katG, Catalase-peroxidase, Yersinia pestis [Q9X6B0]

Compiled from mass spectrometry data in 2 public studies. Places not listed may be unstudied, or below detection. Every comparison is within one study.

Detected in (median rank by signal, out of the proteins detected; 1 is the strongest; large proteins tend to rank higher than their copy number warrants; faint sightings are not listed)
  flea proventriculus (Yersinia pestis with Xenopsylla cheopis)	#270 of 1300 (1 study)
  cultured cells	#400 of 1600 (1 study)

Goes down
  hdfR deletion vs wild type, grown at 21 °C — Yersinia pestis KIM10+ grown in LB broth at 21 °C to mid-exponential phase — 1.6× (n=5)